Title: Chaetomium thermophilum CTHT_0021740 (Large ribosomal subunit protein uL14m) [G0S3M0]

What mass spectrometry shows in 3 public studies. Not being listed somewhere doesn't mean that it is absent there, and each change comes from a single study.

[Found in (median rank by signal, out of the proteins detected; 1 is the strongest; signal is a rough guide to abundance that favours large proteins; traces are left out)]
* cultured cells — rank 1600 of 5000 (1 study)
* mycelium — rank 2000 of 3700 (1 study)

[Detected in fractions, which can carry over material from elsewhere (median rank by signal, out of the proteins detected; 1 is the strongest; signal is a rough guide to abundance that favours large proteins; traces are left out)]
* cultured cells, high-molecular-weight SEC fractions — rank 800 of 3000 (1 study)